# Neurospora crassa NCU02387, Nuclear import and export protein Msn5 [Q7S4P7]

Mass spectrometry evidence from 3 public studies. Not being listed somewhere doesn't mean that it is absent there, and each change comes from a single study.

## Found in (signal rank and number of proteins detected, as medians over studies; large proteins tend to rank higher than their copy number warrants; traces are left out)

• mycelium: no. 1200 of 3600 (1 study)
• conidia: no. 1700 of 3600 (1 study)
• cultured cells: no. 1600 of 3200 (2 studies, 1500 to 1800)